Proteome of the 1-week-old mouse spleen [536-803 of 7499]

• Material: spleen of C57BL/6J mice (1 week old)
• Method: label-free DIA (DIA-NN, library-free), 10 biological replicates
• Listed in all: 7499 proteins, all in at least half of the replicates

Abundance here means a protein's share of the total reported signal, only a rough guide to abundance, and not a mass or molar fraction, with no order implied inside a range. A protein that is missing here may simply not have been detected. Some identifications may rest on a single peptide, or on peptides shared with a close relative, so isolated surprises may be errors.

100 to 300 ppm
• Kynurenine/alpha-aminoadipate aminotransferase, mitochondrial (Aadat) [Q9WVM8]
• ATP-binding cassette sub-family B member 6 (Abcb6) [Q9DC29]
• ATP-binding cassette sub-family E member 1 (Abce1) [P61222]
• ATP-binding cassette sub-family F member 1 (Abcf1) [Q6P542]
• 3-ketoacyl-CoA thiolase, mitochondrial (Acaa2) [Q8BWT1]
• Acetyl-CoA acetyltransferase, mitochondrial (Acat1) [Q8QZT1]
• Beta-actin-like protein 2 (Actbl2) [Q8BFZ3]
• Alpha-centractin (Actr1a) [P61164]
• Alpha-adducin (Add1) [Q9QYC0]
• Beta-adducin (Add2) [Q9QYB8]
• Adenosine kinase (Adk) [P55264]
• Jouberin (Ahi1) [Q8K3E5]
• Activator of 90 kDa heat shock protein ATPase homolog 1 (Ahsa1) [Q8BK64]
• Adenylate kinase 2, mitochondrial (Ak2) [Q9WTP6]
• Aldo-keto reductase family 1 member A1 (Akr1a1) [Q9JII6]
• 1,5-anhydro-D-fructose reductase (Akr1e2) [Q9DCT1]
• AP-2 complex subunit beta (Ap2b1) [Q9DBG3]
• Acylamino-acid-releasing enzyme (Apeh) [Q8R146]
• Apoptosis inhibitor 5 (Api5) [O35841]
• Apolipoprotein A-I (Apoa1) [Q00623]
• Adenine phosphoribosyltransferase (Aprt) [P08030]
• ATP synthase F(1) complex subunit epsilon, mitochondrial (Atp5f1e) [P56382]
• V-type proton ATPase catalytic subunit A (Atp6v1a) [P50516]
• Beta-2-microglobulin (B2m) [P01887]
• Bleomycin hydrolase (Blmh) [Q8R016]
• eIF5-mimic protein 2 (Bzw1) [Q9CQC6]
• Calcyclin-binding protein (Cacybp) [Q9CXW3]
• Caldesmon 1 (Cald1) [E9QA15]
• Calumenin (Calu) [O35887]
• F-actin-capping protein subunit alpha-1 (Capza1) [P47753]
• Calcium-regulated heat stable protein 1 (Carhsp1) [Q9CR86]
• Catalase (Cat) [P24270]
• Coiled-coil domain-containing protein 71 (Ccdc71) [Q8VEG0]
• Platelet glycoprotein 4 (Cd36) [Q08857]
• CD44 antigen (Cd44) [P15379]
• Hsp90 co-chaperone Cdc37 (Cdc37) [Q61081]
• Cyclin-dependent kinase 1 (Cdk1) [P11440]
• CUGBP Elav-like family member 1 (Celf1) [P28659]
• Centromere protein T (Cenpt) [Q3TJM4]
• Carboxylic ester hydrolase (Ces2g) [E9PV38]
• Chitinase-like protein 3 (Chil3) [O35744]
• Charged multivesicular body protein 4b (Chmp4b) [Q9D8B3]
• UMP-CMP kinase (Cmpk1) [Q9DBP5]
• Cytosolic non-specific dipeptidase (Cndp2) [Q9D1A2]
• Calponin-2 (Cnn2) [Q08093]
• Collagen alpha-1(XIV) chain (Col14a1) [Q80X19]
• Coronin-1B (Coro1b) [Q9WUM3]
• Cytochrome c oxidase subunit 7A2, mitochondrial (Cox7a2) [P48771]
• CREB/ATF bZIP transcription factor (Crebzf) [Q91ZR3]
• Protein CREG1 (Creg1) [O88668]
• Cysteine and glycine-rich protein 1 (Csrp1) [P97315]
• Cathepsin G (Ctsg) [P28293]
• Cathepsin Z (Ctsz) [Q9WUU7]
• Cytochrome b5 (Cyb5a) [P56395]
• Cytochrome c1, heme protein, mitochondrial (Cyc1) [Q9D0M3]
• CYFIP-related Rac1 interactor B (Cyrib) [Q921M7]
• DAZ-associated protein 1 (Dazap1) [Q9JII5]
• DNA damage-binding protein 1 (Ddb1) [Q3U1J4]
• ATP-dependent RNA helicase DDX1 (Ddx1) [Q91VR5]
• ATP-dependent RNA helicase DDX39A (Ddx39a) [Q8VDW0]
• Probable ATP-dependent RNA helicase DDX6 (Ddx6) [P54823]
• ATP-dependent RNA helicase DHX15 (Dhx15) [O35286]
• Dihydrolipoyllysine-residue acetyltransferase component of pyruvate dehydrogenase complex, mitochondrial (Dlat) [Q8BMF4]
• Dihydrolipoyl dehydrogenase, mitochondrial (Dld) [O08749]
• DnaJ homolog subfamily A member 2 (Dnaja2) [Q9QYJ0]
• DnaJ homolog subfamily C member 8 (Dnajc8) [Q6NZB0]
• Dihydropyrimidinase-related protein 2 (Dpysl2) [O08553]
• Cytoplasmic dynein 1 heavy chain 1 (Dync1h1) [Q9JHU4]
• EH domain-containing protein 1 (Ehd1) [Q9WVK4]
• Eukaryotic translation initiation factor 1 (Eif1) [P48024]
• Eukaryotic translation initiation factor 3 subunit D (Eif3d) [O70194]
• Eukaryotic translation initiation factor 3 subunit E (Eif3e) [P60229]
• Eukaryotic translation initiation factor 3 subunit F (Eif3f) [Q9DCH4]
• Eukaryotic translation initiation factor 3 subunit G (Eif3g) [Q9Z1D1]
• Eukaryotic translation initiation factor 3 subunit H (Eif3h) [Q91WK2]
• Eukaryotic translation initiation factor 3 subunit I (Eif3i) [Q9QZD9]
• Eukaryotic translation initiation factor 3 subunit L (Eif3l) [Q8QZY1]
• Eukaryotic translation initiation factor 3 subunit M (Eif3m) [Q99JX4]
• Eukaryotic translation initiation factor 4E (Eif4e) [P63073]
• Eukaryotic translation initiation factor 4 gamma 1 (Eif4g1) [Q6NZJ6]
• Eukaryotic translation initiation factor 6 (Eif6) [O55135]
• Ephrin type-B receptor 1 (Ephb1) [Q8CBF3]
• Bifunctional glutamate/proline--tRNA ligase (Eprs1) [Q8CGC7]
• Endoplasmic reticulum-Golgi intermediate compartment protein 3 (Ergic3) [Q9CQE7]
• Eukaryotic peptide chain release factor subunit 1 (Etf1) [Q8BWY3]
• Electron transfer flavoprotein subunit alpha, mitochondrial (Etfa) [Q99LC5]
• Electron transfer flavoprotein subunit beta (Etfb) [Q9DCW4]
• Peptidyl-prolyl cis-trans isomerase FKBP1A (Fkbp1a) [P26883]
• Peptidyl-prolyl cis-trans isomerase FKBP3 (Fkbp3) [Q62446]
• Peptidyl-prolyl cis-trans isomerase FKBP4 (Fkbp4) [P30416]
• Fibronectin (Fn1) [P11276]
• Far upstream element-binding protein 1 (Fubp1) [Q91WJ8]
• Glucose-6-phosphate 1-dehydrogenase X (G6pdx) [Q00612]
• Gamma-aminobutyric acid receptor-associated protein-like 2 (Gabarapl2) [P60521]
• Neutral alpha-glucosidase AB (Ganab) [Q8BHN3]
• Glycine--tRNA ligase (Gars1) [Q9CZD3]
• Glutaredoxin-related protein 5, mitochondrial (Glrx5) [Q80Y14]
• Glutamate dehydrogenase 1, mitochondrial (Glud1) [P26443]
• GMP synthase [glutamine-hydrolyzing] (Gmps) [Q3THK7]
• Guanine nucleotide-binding protein G(I)/G(S)/G(T) subunit beta-1 (Gnb1) [P62874]
• Phospholipid hydroperoxide glutathione peroxidase GPX4 (Gpx4) [O70325]
• Gelsolin (Gsn) [P13020]
• Glutathione S-transferase Mu 2 (Gstm2) [P15626]
• Glutathione S-transferase Mu 5 (Gstm5) [P48774]
• H-2 class I histocompatibility antigen, L-D alpha chain (H2-L) [P01897]
• Trifunctional enzyme subunit alpha, mitochondrial (Hadha) [Q8BMS1]
• Trifunctional enzyme subunit beta, mitochondrial (Hadhb) [Q99JY0]
• Histidine--tRNA ligase, cytoplasmic (Hars1) [Q61035]
• Hemoglobin subunit beta-H1 (Hbb-bh1) [P04444]
• Histone deacetylase 1 (Hdac1) [O09106]
• Vigilin (Hdlbp) [Q8VDJ3]
• Heme oxygenase 1 (Hmox1) [P14901]
• Heterogeneous nuclear ribonucleoprotein D-like (Hnrnpdl) [Q9Z130]
• Isocitrate dehydrogenase [NADP], mitochondrial (Idh2) [P54071]
• Isocitrate dehydrogenase [NAD] subunit alpha, mitochondrial (Idh3a) [Q9D6R2]
• Gamma-interferon-inducible lysosomal thiol reductase (Ifi30) [Q9ESY9]
• Importin-5 (Ipo5) [Q8BKC5]
• Ras GTPase-activating-like protein IQGAP1 (Iqgap1) [Q9JKF1]
• Integrin beta-1 (Itgb1) [P09055]
• Lysine-specific histone demethylase 1A (Kdm1a) [Q6ZQ88]
• Kinesin-like protein KIF13A (Kif13a) [Q9EQW7]
• Cytosol aminopeptidase (Lap3) [Q9CPY7]
• LIM and SH3 domain protein 1 (Lasp1) [Q61792]
• Neutrophil gelatinase-associated lipocalin (Lcn2) [P11672]
• Galectin-9 (Lgals9) [O08573]
• DNA ligase 1 (Lig1) [P37913]
• LIM and senescent cell antigen-like-containing domain protein 1 (Lims1) [Q99JW4]
• U6 snRNA-associated Sm-like protein LSm4 (Lsm4) [Q9QXA5]
• Leukotriene A-4 hydrolase (Lta4h) [P24527]
• Putative RNA-binding protein Luc7-like 2 (Luc7l2) [Q7TNC4]
• Protein mago nashi homolog (Magoh/Magohb) [P61327]
• Methionine aminopeptidase 2 (Metap2) [O08663]
• Myosin-10 (Myh10) [Q61879]
• Myosin light chain kinase, smooth muscle (Mylk) [Q6PDN3]
• Asparagine--tRNA ligase, cytoplasmic (Nars1) [Q8BP47]
• Nebulin (Neb) [A0A571BF58]
• Adaptin ear-binding coat-associated protein 2 (Necap2) [Q9D1J1]
• Ubiquitin-like protein NEDD8 (Nedd8) [P29595]
• Nucleolar and coiled-body phosphoprotein 1 (Nolc1) [E9Q5C9]
• Nucleolar protein 56 (Nop56) [Q9D6Z1]
• Nucleolar protein 58 (Nop58) [Q6DFW4]
• NPC intracellular cholesterol transporter 2 (Npc2) [Q9Z0J0]
• Nuclear ubiquitous casein and cyclin-dependent kinase substrate 1 (Nucks1) [Q80XU3]
• Nuclear migration protein nudC (Nudc) [O35685]
• Cleavage and polyadenylation specificity factor subunit 5 (Nudt21) [Q9CQF3]
• Nuclear transport factor 2 (Nutf2) [P61971]
• 2-oxoglutarate dehydrogenase complex component E1 (Ogdh) [Q60597]
• Olfactory receptor (Or52z14) [E9PV95]
• Platelet-activating factor acetylhydrolase IB subunit beta (Pafah1b1) [P63005]
• Phosphoenolpyruvate carboxykinase [GTP], mitochondrial (Pck2) [Q8BH04]
• Pyruvate dehydrogenase E1 component subunit alpha, somatic form, mitochondrial (Pdha1) [P35486]
• PDZ and LIM domain protein 1 (Pdlim1) [O70400]
• Phosphatidylinositol-binding clathrin assembly protein (Picalm) [Q7M6Y3]
• Phosphatidylinositol 3-kinase C2 domain-containing subunit gamma (Pik3c2g) [O70167]
• Pyruvate kinase PKLR (Pklr) [P53657]
• 1-phosphatidylinositol 4,5-bisphosphate phosphodiesterase epsilon-1 (Plce1) [Q8K4S1]
• Peptidyl-prolyl cis-trans isomerase D (Ppid) [Q9CR16]
• Protoporphyrinogen oxidase (Ppox) [P51175]
• Protein arginine N-methyltransferase 1 (Prmt1) [Q9JIF0]
• Myeloblastin (Prtn3) [Q61096]
• Proteasome subunit beta type-3 (Psmb3) [Q9R1P1]
• Proteasome subunit beta type-5 (Psmb5) [O55234]
• Proteasome subunit beta type-6 (Psmb6) [Q60692]
• Proteasome subunit beta type-7 (Psmb7) [P70195]
• 26S proteasome regulatory subunit 7 (Psmc2) [P46471]
• 26S proteasome regulatory subunit 6B (Psmc4) [P54775]
• 26S proteasome regulatory subunit 8 (Psmc5) [P62196]
• 26S proteasome regulatory subunit 10B (Psmc6) [P62334]
• 26S proteasome non-ATPase regulatory subunit 1 (Psmd1) [Q3TXS7]
• 26S proteasome non-ATPase regulatory subunit 13 (Psmd13) [Q9WVJ2]
• 26S proteasome non-ATPase regulatory subunit 14 (Psmd14) [O35593]
• 26S proteasome non-ATPase regulatory subunit 7 (Psmd7) [P26516]
• 26S proteasome non-ATPase regulatory subunit 8 (Psmd8) [Q9CX56]
• 26S proteasome non-ATPase regulatory subunit 9 (Psmd9) [Q9CR00]
• Proteasome activator complex subunit 2 (Psme2) [P97372]
• Proteasome activator complex subunit 3 (Psme3) [P61290]
• Proteasome inhibitor PI31 subunit (Psmf1) [Q8BHL8]
• Polypyrimidine tract-binding protein 3 (Ptbp3) [Q8BHD7]
• Serine/threonine-protein phosphatase 2A activator (Ptpa) [P58389]
• Tyrosine-protein phosphatase non-receptor type 6 (Ptpn6) [P29351]
• Pyrroline-5-carboxylate reductase 2 (Pycr2) [Q922Q4]
• Uncharacterized protein C15orf39 homolog (Q3TEI4)
• Ras-related protein Rab-1A (Rab1a) [P62821]
• Ras-related protein Rab-35 (Rab35) [Q6PHN9]
• Ras-related protein Rab-5B (Rab5b) [P61021]
• Ras-related protein Rab-7a (Rab7a) [P51150]
• Ran GTPase-activating protein 1 (Rangap1) [P46061]
• Histone-binding protein RBBP4 (Rbbp4) [Q60972]
• RNA-binding protein 39 (Rbm39) [Q8VH51]
• RNA-binding protein 8A (Rbm8a) [Q9CWZ3]
• RNA binding motif protein, X-linked-like-1 (Rbmxl1) [Q91VM5]
• Regulator of chromosome condensation (Rcc1) [Q8VE37]
• Retinol dehydrogenase 5 (Rdh5) [O55240]
• RNA-binding protein with serine-rich domain 1 (Rnps1) [Q99M28]
• Replication protein A 70 kDa DNA-binding subunit (Rpa1) [Q8VEE4]
• Replication protein A 32 kDa subunit (Rpa2) [Q62193]
• Large ribosomal subunit protein eL39 (Rpl39) [P62892]
• Large ribosomal subunit protein P1 (Rplp1) [P47955]
• Dolichyl-diphosphooligosaccharide--protein glycosyltransferase subunit 2 (Rpn2) [Q9DBG6]
• Ribosomal RNA processing protein 1 homolog A (Rrp1) [P56183]
• Ras suppressor protein 1 (Rsu1) [Q01730]
• RNA-splicing ligase RtcB homolog (Rtcb) [Q99LF4]
• RuvB-like 1 (Ruvbl1) [P60122]
• RuvB-like 2 (Ruvbl2) [Q9WTM5]
• Protein S100-A11 (S100a11) [P50543]
• Deoxynucleoside triphosphate triphosphohydrolase SAMHD1 (Samhd1) [Q60710]
• Histone deacetylase complex subunit SAP18 (Sap18) [O55128]
• Small COPII coat GTPase SAR1B (Sar1b) [Q9CQC9]
• SAP domain-containing ribonucleoprotein (Sarnp) [Q9D1J3]
• Serine--tRNA ligase, cytoplasmic (Sars1) [P26638]
• Succinate dehydrogenase [ubiquinone] flavoprotein subunit, mitochondrial (Sdha) [Q8K2B3]
• Succinate dehydrogenase [ubiquinone] iron-sulfur subunit, mitochondrial (Sdhb) [Q9CQA3]
• O-phosphoseryl-tRNA(Sec) selenium transferase (Sepsecs) [Q6P6M7]
• Septin-11 (Septin11) [Q8C1B7]
• Septin-7 (Septin7) [O55131]
• Leukocyte elastase inhibitor A (Serpinb1a) [Q9D154]
• Serpin H1 (Serpinh1) [P19324]
• Splicing factor 1 (Sf1) [Q64213]
• Splicing factor 3B subunit 1 (Sf3b1) [Q99NB9]
• Adapter Sh3bgrl (Sh3bgrl) [Q9JJU8]
• S-phase kinase-associated protein 1 (Skp1) [Q9WTX5]
• Amino acid transporter heavy chain SLC3A2 (Slc3a2) [P10852]
• SWI/SNF-related matrix-associated actin-dependent regulator of chromatin subfamily A member 5 (Smarca5) [Q91ZW3]
• Alpha-synuclein (Snca) [O55042]
• Staphylococcal nuclease domain-containing protein 1 (Snd1) [Q78PY7]
• U1 small nuclear ribonucleoprotein A (Snrpa) [Q62189]
• U2 small nuclear ribonucleoprotein A' (Snrpa1) [P57784]
• Small nuclear ribonucleoprotein Sm D1 (Snrpd1) [P62315]
• Sorting nexin-3 (Snx3) [O70492]
• Spectrin alpha chain, erythrocytic 1 (Spta1) [P08032]
• Serine/arginine-rich splicing factor 5 (Srsf5) [O35326]
• Metalloreductase STEAP3 (Steap3) [Q8CI59]
• Activated RNA polymerase II transcriptional coactivator p15 (Sub1) [P11031]
• Small ubiquitin-related modifier 1 (Sumo1) [P63166]
• FACT complex subunit SPT16 (Supt16h) [Q920B9]
• TGF-beta-activated kinase 1 and MAP3K7-binding protein 2 (Tab2) [Q99K90]
• Tubulin-specific chaperone A (Tbca) [P48428]
• Transcription elongation factor A protein 1 (Tcea1) [P10711]
• Tectonin beta-propeller repeat-containing 2 (Tecpr2) [Q3UH45]
• Protein-glutamine gamma-glutamyltransferase 2 (Tgm2) [P21981]
• Thyroid hormone receptor-associated protein 3 (Thrap3) [Q569Z6]
• Mitochondrial import inner membrane translocase subunit Tim13 (Timm13) [P62075]
• Transmembrane protein 14C (Tmem14c) [Q9CQN6]
• Mitochondrial import receptor subunit TOM22 homolog (Tomm22) [Q9CPQ3]
• DNA topoisomerase 1 (Top1) [Q04750]
• DNA topoisomerase 2-alpha (Top2a) [Q01320]
• Transformer-2 protein homolog beta (Tra2b) [P62996]
• E3 ubiquitin-protein ligase TRIM56 (Trim56) [Q80VI1]
• Titin (Ttn) [A2ASS6]
• Elongation factor Tu, mitochondrial (Tufm) [Q8BFR5]
• Twinfilin-2 (Twf2) [Q9Z0P5]
• Splicing factor U2AF 35 kDa subunit (U2af1) [Q9D883]
• U2 snRNP-associated SURP motif-containing protein (U2surp) [Q6NV83]
• Ubiquitin-conjugating enzyme E2 C (Ube2c) [Q9D1C1]
• Ubiquitin-conjugating enzyme E2 K (Ube2k) [P61087]
• Ubiquitin-conjugating enzyme E2 L3 (Ube2l3) [P68037]
• Ubiquitin/ISG15-conjugating enzyme E2 L6 (Ube2l6) [Q9QZU9]
• Cytochrome b-c1 complex subunit 9 (Uqcr10) [Q8R1I1]
• Cytochrome b-c1 complex subunit 7 (Uqcrb) [Q9D855]
• Cytochrome b-c1 complex subunit 2, mitochondrial (Uqcrc2) [Q9DB77]
• Ubiquitin carboxyl-terminal hydrolase 14 (Usp14) [Q9JMA1]
• Ubiquitin carboxyl-terminal hydrolase 5 (Usp5) [P56399]
• Ubiquitin carboxyl-terminal hydrolase 7 (Usp7) [Q6A4J8]
• Vasodilator-stimulated phosphoprotein (Vasp) [P70460]
• Synaptic vesicle membrane protein VAT-1 homolog (Vat1) [Q62465]
• Non-selective voltage-gated ion channel VDAC3 (Vdac3) [Q60931]
• Exportin-1 (Xpo1) [Q6P5F9]
• Y-box-binding protein 1 (Ybx1) [P62960]